Title: LOC547652 – UBC core domain-containing protein in Glycine max [K7MTV5]

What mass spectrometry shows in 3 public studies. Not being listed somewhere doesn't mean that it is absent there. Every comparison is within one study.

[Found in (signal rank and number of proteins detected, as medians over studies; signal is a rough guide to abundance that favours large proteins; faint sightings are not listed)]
* root	no. 1000 of 5500 (1 study)
* radicle	no. 820 of 3100 (1 study)
* tofu	no. 840 of 1300 (1 study)